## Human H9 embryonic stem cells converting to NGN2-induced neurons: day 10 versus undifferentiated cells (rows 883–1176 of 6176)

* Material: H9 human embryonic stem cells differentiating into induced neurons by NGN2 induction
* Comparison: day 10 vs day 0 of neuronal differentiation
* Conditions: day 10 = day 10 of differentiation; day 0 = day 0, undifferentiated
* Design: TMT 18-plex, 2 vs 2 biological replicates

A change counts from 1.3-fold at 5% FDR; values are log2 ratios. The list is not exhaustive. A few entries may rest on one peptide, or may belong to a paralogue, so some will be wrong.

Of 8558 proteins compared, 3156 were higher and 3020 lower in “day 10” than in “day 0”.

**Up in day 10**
* SPON2 Spondin-2; +2.5
* MELTF Melanotransferrin; +2.5
* TMEM35A Novel acetylcholine receptor chaperone; +2.5
* CDH13 Cadherin-13; +2.5
* STK39 STE20/SPS1-related proline-alanine-rich protein kinase; +2.5
* SMARCD3 SWI/SNF-related matrix-associated actin-dependent regulator of chromatin subfamily D member 3; +2.5
* RAB3A Ras-related protein Rab-3A; +2.5
* UNC5C Netrin receptor UNC5C; +2.5
* VPS9D1 VPS9 domain-containing protein 1; +2.5
* HDAC6 Protein deacetylase HDAC6; +2.5
* APPL2 DCC-interacting protein 13-beta; +2.5
* ZNF800 Zinc finger protein 800; +2.5
* SEMA4F Semaphorin-4F; +2.5
* PTMS Parathymosin; +2.5
* SPTBN4 Spectrin beta chain, non-erythrocytic 4; +2.4
* PPP1R3E Protein phosphatase 1 regulatory subunit 3E; +2.4
* ADGRL3 Adhesion G protein-coupled receptor L3; +2.4
* MAST1 Microtubule-associated serine/threonine-protein kinase 1; +2.4
* ABHD14A-ACY1 ABHD14A-ACY1 readthrough, N-acyl-L-amino-acid amidohydrolase; +2.4
* SRCIN1 SRC kinase signaling inhibitor 1; +2.4
* CCDC167 Coiled-coil domain-containing protein 167; +2.4
* NPR1 Atrial natriuretic peptide receptor 1; +2.4
* NEO1 Neogenin; +2.4
* HECW2 E3 ubiquitin-protein ligase HECW2; +2.4
* SMPD1 Sphingomyelin phosphodiesterase; +2.4
* MAP1A Microtubule-associated protein 1A; +2.4
* KCTD7 BTB/POZ domain-containing protein KCTD7; +2.4
* CBX8 Chromobox protein homolog 8; +2.4
* AKR1C3 Aldo-keto reductase family 1 member C3; +2.4
* GKAP1 G kinase-anchoring protein 1; +2.4
* AGAP3 Arf-GAP with GTPase, ANK repeat and PH domain-containing protein 3; +2.4
* MECOM Histone-lysine N-methyltransferase MECOM; +2.4
* KCTD8 BTB/POZ domain-containing protein KCTD8; +2.4
* PSD PH and SEC7 domain-containing protein 1; +2.4
* FKBP7 Peptidyl-prolyl cis-trans isomerase FKBP7; +2.4
* GXYLT2 Glucoside xylosyltransferase 2; +2.4
* CLMN Calmin; +2.4
* DLL3 Delta-like protein 3; +2.4
* ADARB2 Double-stranded RNA-specific editase B2; +2.4
* YAF2 YY1-associated factor 2; +2.4
* CELSR2 Cadherin EGF LAG seven-pass G-type receptor 2; +2.4
* RBM20 RNA-binding protein 20; +2.4
* LRCH1 Leucine-rich repeat and calponin homology domain-containing protein 1; +2.4
* BACC1 BPTF-associated chromatin complex component 1; +2.4
* TAPT1 Transmembrane anterior posterior transformation protein 1 homolog; +2.4
* SDK2 Protein sidekick-2; +2.4
* CROT Peroxisomal carnitine O-octanoyltransferase; +2.4
* ANKRD13B Ankyrin repeat domain-containing protein 13B; +2.4
* PHF21B PHD finger protein 21B; +2.4
* CBFA2T2 Protein CBFA2T2; +2.4
* COTL1 Coactosin-like protein; +2.4
* MTPN Myotrophin; +2.4
* SCAMP5 Secretory carrier-associated membrane protein 5; +2.4
* BMPR2 Bone morphogenetic protein receptor type-2; +2.4
* HECTD4 Isoform of Q9Y4D8, Probable E3 ubiquitin-protein ligase HECTD4; +2.4
* FUCA1 Tissue alpha-L-fucosidase; +2.4
* NEFH Neurofilament heavy polypeptide; +2.4
* PHF20L1 PHD finger protein 20-like protein 1; +2.4
* ACTA1 Actin, alpha skeletal muscle; +2.4
* COL26A1 Collagen alpha-1(XXVI) chain; +2.4
* H6PD GDH/6PGL endoplasmic bifunctional protein; +2.4
* CARMIL3 Capping protein, Arp2/3 and myosin-I linker protein 3; +2.4
* RCN1 Reticulocalbin-1; +2.4
* ULBP3 UL16-binding protein 3; +2.4
* ANTXR2 Anthrax toxin receptor 2; +2.4
* SAT2 Thialysine N-epsilon-acetyltransferase; +2.3
* CCP110 Centriolar coiled-coil protein of 110 kDa; +2.3
* SEZ6L2 Seizure 6-like protein 2; +2.3
* ZKSCAN1 Zinc finger protein with KRAB and SCAN domains 1; +2.3
* CTSB Cathepsin B; +2.3
* PDPK1 3-phosphoinositide-dependent protein kinase 1; +2.3
* PTGS1 Prostaglandin G/H synthase 1; +2.3
* STXBP1 Syntaxin-binding protein 1; +2.3
* SSBP3 Single-stranded DNA-binding protein 3; +2.3
* SEMA6D Semaphorin-6D; +2.3
* CRTC1 CREB-regulated transcription coactivator 1; +2.3
* SLC25A36 Solute carrier family 25 member 36; +2.3
* NLGN2 Neuroligin-2; +2.3
* ANKS1B Ankyrin repeat and sterile alpha motif domain-containing protein 1B; +2.3
* CHST8 Carbohydrate sulfotransferase 8; +2.3
* CHCHD6 MICOS complex subunit MIC25; +2.3
* ARHGAP9 Rho GTPase-activating protein 9; +2.3
* CASZ1 Zinc finger protein castor homolog 1; +2.3
* DPP7 Dipeptidyl peptidase 2; +2.3
* IFIT5 Interferon-induced protein with tetratricopeptide repeats 5; +2.3
* MYH1 Myosin-1; +2.3
* GPR50 Melatonin-related receptor; +2.3
* RIPOR1 Rho family-interacting cell polarization regulator 1; +2.3
* SCARB2 Lysosome membrane protein 2; +2.3
* GATM Glycine amidinotransferase, mitochondrial; +2.3
* DENND1B DENN domain-containing protein 1B; +2.3
* HSD17B8 (3R)-3-hydroxyacyl-CoA dehydrogenase; +2.3
* DENND2B DENN domain-containing protein 2B; +2.3
* SFXN3 Sideroflexin-3; +2.3
* MICALL2 MICAL-like protein 2; +2.3
* MSANTD4 Myb/SANT-like DNA-binding domain-containing protein 4; +2.3
* MANEAL Glycoprotein endo-alpha-1,2-mannosidase-like protein; +2.3
* NUCKS1 Nuclear ubiquitous casein and cyclin-dependent kinase substrate 1; +2.3
* COMMD3 COMM domain-containing protein 3; +2.3
* USP40 Ubiquitin carboxyl-terminal hydrolase 40; +2.3
* ARHGAP6 Rho GTPase-activating protein 6; +2.3
* HP1BP3 Heterochromatin protein 1-binding protein 3; +2.3
* SH3BGRL3 SH3 domain-binding glutamic acid-rich-like protein 3; +2.3
* NECAB1 N-terminal EF-hand calcium-binding protein 1; +2.3
* MSI2 Isoform of Q96DH6, RNA-binding protein Musashi homolog 2; +2.3
* RIPOR3 RIPOR family member 3; +2.2
* MYO5A Unconventional myosin-Va; +2.2
* SEPTIN3 Neuronal-specific septin-3; +2.2
* THSD7A Thrombospondin type-1 domain-containing protein 7A; +2.2
* LAMB1 Laminin subunit beta-1; +2.2
* APMAP Adipocyte plasma membrane-associated protein; +2.2
* NOVA1 RNA-binding protein Nova-1; +2.2
* STX12 Syntaxin-12; +2.2
* NRCAM Neuronal cell adhesion molecule; +2.2
* APBA1 Amyloid-beta A4 precursor protein-binding family A member 1; +2.2
* CMTM7 CKLF-like MARVEL transmembrane domain-containing protein 7; +2.2
* CYB5R1 NADH-cytochrome b5 reductase 1; +2.2
* EPHB2 Ephrin type-B receptor 2; +2.2
* RFTN1 Raftlin; +2.2
* AMPH Amphiphysin; +2.2
* MOB3A MOB kinase activator 3A; +2.2
* GAMT Guanidinoacetate N-methyltransferase; +2.2
* NDUFS5 NADH dehydrogenase [ubiquinone] iron-sulfur protein 5; +2.2
* PDXP Chronophin; +2.2
* LOXL1 Lysyl oxidase homolog 1; +2.2
* DDHD2 Triacylglycerol hydrolase DDHD2; +2.2
* BSN Protein bassoon; +2.2
* AP3B2 AP-3 complex subunit beta-2; +2.2
* AGPAT4 1-acyl-sn-glycerol-3-phosphate acyltransferase delta; +2.2
* BCL7A B-cell CLL/lymphoma 7 protein family member A; +2.2
* SPARC SPARC; +2.2
* INKA1 PAK4-inhibitor INKA1; +2.2
* SPIRE2 Protein spire homolog 2; +2.2
* POTEI POTE ankyrin domain family member I; +2.2
* EFR3B Protein EFR3 homolog B; +2.2
* PPM1L Protein phosphatase 1L; +2.2
* TET2 Methylcytosine dioxygenase TET2; +2.2
* PODXL2 Podocalyxin-like protein 2; +2.2
* NACAD NAC-alpha domain-containing protein 1; +2.2
* HGSNAT Heparan-alpha-glucosaminide N-acetyltransferase; +2.2
* CORO2A Coronin-2A; +2.2
* ARHGEF11 Rho guanine nucleotide exchange factor 11; +2.2
* FYN Tyrosine-protein kinase Fyn; +2.2
* RABEP2 Rab GTPase-binding effector protein 2; +2.2
* BCL2 Apoptosis regulator Bcl-2; +2.2
* PLCD1 1-phosphatidylinositol 4,5-bisphosphate phosphodiesterase delta-1; +2.2
* NCS1 Neuronal calcium sensor 1; +2.1

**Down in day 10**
* PKN3 Serine/threonine-protein kinase N3; -2.2
* PDCD11 Protein RRP5 homolog; -2.2
* CTSC Dipeptidyl peptidase 1; -2.2
* FBXO5 F-box only protein 5; -2.2
* RRP7A Ribosomal RNA-processing protein 7 homolog A; -2.2
* PLAAT3 Phospholipase A and acyltransferase 3; -2.2
* NOL11 Nucleolar protein 11; -2.1
* EHD4 EH domain-containing protein 4; -2.1
* NGDN Neuroguidin; -2.1
* MAOA Amine oxidase [flavin-containing] A; -2.1
* RAB3B Ras-related protein Rab-3B; -2.1
* CRABP2 Cellular retinoic acid-binding protein 2; -2.1
* SDC4 Syndecan-4; -2.1
* NOC2L Nucleolar complex protein 2 homolog; -2.1
* PLEKHA7 Isoform of Q6IQ23, Pleckstrin homology domain-containing family A member 7; -2.1
* DHDDS Dehydrodolichyl diphosphate synthase complex subunit DHDDS; -2.1
* CAV1 Caveolin-1; -2.1
* TCERG1 Transcription elongation regulator 1; -2.1
* PDE5A cGMP-specific 3',5'-cyclic phosphodiesterase; -2.1
* HMGA2 High mobility group protein HMGI-C; -2.1
* NDUFAF7 Protein arginine methyltransferase NDUFAF7, mitochondrial; -2.1
* REST RE1-silencing transcription factor; -2.1
* RIGI Antiviral innate immune response receptor RIG-I; -2.1
* DEPDC1 DEP domain-containing protein 1A; -2.1
* MRM1 rRNA methyltransferase 1, mitochondrial; -2.1
* NOP2 28S rRNA (cytosine(4447)-C(5))-methyltransferase; -2.1
* FSTL1 Follistatin-related protein 1; -2.1
* ZNF106 Zinc finger protein 106; -2.1
* CRYBG1 Beta/gamma crystallin domain-containing protein 1; -2.1
* EBNA1BP2 Probable rRNA-processing protein EBP2; -2.1
* DTNA Dystrobrevin alpha; -2.1
* DCP2 m7GpppN-mRNA hydrolase; -2.1
* PCOLCE Procollagen C-endopeptidase enhancer 1; -2.1
* CCDC14 Coiled-coil domain-containing protein 14; -2.1
* SEMA6A Semaphorin-6A; -2.1
* OSBPL10 Oxysterol-binding protein-related protein 10; -2.1
* PARVB Beta-parvin; -2.1
* BRMS1 Breast cancer metastasis-suppressor 1; -2.1
* GPRC5B G-protein coupled receptor family C group 5 member B; -2.1
* BOP1 Ribosome biogenesis protein BOP1; -2.1
* KIF2C Kinesin-like protein KIF2C; -2.1
* FERMT1 Fermitin family homolog 1; -2.1
* UTP14A U3 small nucleolar RNA-associated protein 14 homolog A; -2.1
* SKA3 Spindle and kinetochore-associated protein 3; -2.1
* PLBD1 Phospholipase B-like 1; -2.1
* CDC6 Cell division control protein 6 homolog; -2.1
* FBL rRNA 2'-O-methyltransferase fibrillarin; -2.0
* SH2D4A SH2 domain-containing protein 4A; -2.0
* SGO2 Shugoshin 2; -2.0
* KRAS GTPase KRas; -2.0
* DLGAP5 Disks large-associated protein 5; -2.0
* KANK1 KN motif and ankyrin repeat domain-containing protein 1; -2.0
* GNL3L Guanine nucleotide-binding protein-like 3-like protein; -2.0
* BMS1 Ribosome biogenesis protein BMS1 homolog; -2.0
* ZNF121 Zinc finger protein 121; -2.0
* DDX27 Probable ATP-dependent RNA helicase DDX27; -2.0
* SDAD1 Protein SDA1 homolog; -2.0
* VASN Vasorin; -2.0
* CENPE Centromere-associated protein E; -2.0
* RPUSD3 Mitochondrial mRNA pseudouridine synthase RPUSD3; -2.0
* DDX55 ATP-dependent RNA helicase DDX55; -2.0
* BORA Protein aurora borealis; -2.0
* KIF18A Kinesin-like protein KIF18A; -2.0
* DTL Denticleless protein homolog; -2.0
* YAP1 Transcriptional coactivator YAP1; -2.0
* RIOK1 Serine/threonine-protein kinase RIO1; -2.0
* PKMYT1 Membrane-associated tyrosine- and threonine-specific cdc2-inhibitory kinase; -2.0
* KIT Mast/stem cell growth factor receptor Kit; -2.0
* NOB1 RNA-binding protein NOB1; -2.0
* PWP2 Periodic tryptophan protein 2 homolog; -2.0
* PRORP Mitochondrial ribonuclease P catalytic subunit; -2.0
* CLU Clusterin; -2.0
* NAF1 H/ACA ribonucleoprotein complex non-core subunit NAF1; -2.0
* GNL3 Guanine nucleotide-binding protein-like 3; -2.0
* PAPSS2 Bifunctional 3'-phosphoadenosine 5'-phosphosulfate synthase 2; -2.0
* ARHGEF10 Rho guanine nucleotide exchange factor 10; -2.0
* DMD Dystrophin; -2.0
* LPL Lipoprotein lipase; -2.0
* DAB1 Disabled homolog 1; -2.0
* JADE1 Protein Jade-1; -2.0
* B2M Beta-2-microglobulin; -2.0
* MTFR2 Mitochondrial fission regulator 2; -2.0
* TRUB2 Pseudouridylate synthase TRUB2, mitochondrial; -2.0
* TRIM45 E3 ubiquitin-protein ligase TRIM45; -2.0
* NME4 Nucleoside diphosphate kinase, mitochondrial; -2.0
* HMGCS1 Hydroxymethylglutaryl-CoA synthase, cytoplasmic; -2.0
* ALCAM CD166 antigen; -2.0
* PM20D2 Xaa-Arg dipeptidase; -2.0
* CARNMT1 Carnosine N-methyltransferase; -2.0
* RRAS2 Ras-related protein R-Ras2; -2.0
* ZBTB3 Zinc finger and BTB domain-containing protein 3; -2.0
* UTP4 U3 small nucleolar RNA-associated protein 4 homolog; -2.0
* PDIA5 Protein disulfide-isomerase A5; -2.0
* PRR11 Proline-rich protein 11; -2.0
* BRCA2 Breast cancer type 2 susceptibility protein; -2.0
* PGGHG Protein-glucosylgalactosylhydroxylysine glucosidase; -2.0
* PDLIM1 PDZ and LIM domain protein 1; -2.0
* RPF2 Ribosome production factor 2 homolog; -2.0
* EPB41L4B Band 4.1-like protein 4B; -2.0
* TPX2 Targeting protein for Xklp2; -2.0
* USP51 Ubiquitin carboxyl-terminal hydrolase 51; -2.0
* HSPB8 Heat shock protein beta-8; -2.0
* RTKN Rhotekin; -2.0
* MGAT5B Alpha-1,6-mannosylglycoprotein 6-beta-N-acetylglucosaminyltransferase B; -2.0
* TYSND1 Peroxisomal leader peptide-processing protease; -2.0
* TSR1 Pre-rRNA-processing protein TSR1 homolog; -2.0
* IRAK3 Interleukin-1 receptor-associated kinase 3; -1.9
* HLA-DMA HLA class II histocompatibility antigen, DM alpha chain; -1.9
* R3HDM4 R3H domain-containing protein 4; -1.9
* PUS1 Pseudouridylate synthase 1 homolog; -1.9
* CHAF1A Chromatin assembly factor 1 subunit A; -1.9
* NOP16 Nucleolar protein 16; -1.9
* TTF1 Transcription termination factor 1; -1.9
* PNPLA2 Patatin-like phospholipase domain-containing protein 2; -1.9
* RSL24D1 Probable ribosome biogenesis protein RLP24; -1.9
* DEF6 Differentially expressed in FDCP 6 homolog; -1.9
* KLC3 Kinesin light chain 3; -1.9
* EMG1 Ribosomal RNA small subunit methyltransferase NEP1; -1.9
* UBE2C Ubiquitin-conjugating enzyme E2 C; -1.9
* ZNF706 Zinc finger protein 706; -1.9
* PAK1IP1 p21-activated protein kinase-interacting protein 1; -1.9
* BLM RecQ-like DNA helicase BLM; -1.9
* HLA-A HLA class I histocompatibility antigen, A alpha chain; -1.9
* RET Proto-oncogene tyrosine-protein kinase receptor Ret; -1.9
* PTPRK Receptor-type tyrosine-protein phosphatase kappa; -1.9
* TNIP2 TNFAIP3-interacting protein 2; -1.9
* MELK Maternal embryonic leucine zipper kinase; -1.9
* CDC42EP3 Cdc42 effector protein 3; -1.9
* EPHA2 Ephrin type-A receptor 2; -1.9
* TCF7L1 Transcription factor 7-like 1; -1.9
* KIAA1217 Sickle tail protein homolog; -1.9
* DDX10 Probable ATP-dependent RNA helicase DDX10; -1.9
* PAK1 Serine/threonine-protein kinase PAK 1; -1.9
* PNP Purine nucleoside phosphorylase; -1.9
* SAPCD2 Suppressor APC domain-containing protein 2; -1.9
* CYB5R2 NADH-cytochrome b5 reductase 2; -1.9
* DDX28 Probable ATP-dependent RNA helicase DDX28; -1.9
* NDC1 Nucleoporin NDC1; -1.9
* FES Tyrosine-protein kinase Fes/Fps; -1.9
* EIF2D Eukaryotic translation initiation factor 2D; -1.9
* NPTX1 Neuronal pentraxin-1; -1.9
* CAPN1 Calpain-1 catalytic subunit; -1.9
* LASP1 LIM and SH3 domain protein 1; -1.9
* RPL38 Large ribosomal subunit protein eL38; -1.9
* CLK4 Dual specificity protein kinase CLK4; -1.9
* SLTM SAFB-like transcription modulator; -1.9
* HSPB1 Heat shock protein beta-1; -1.9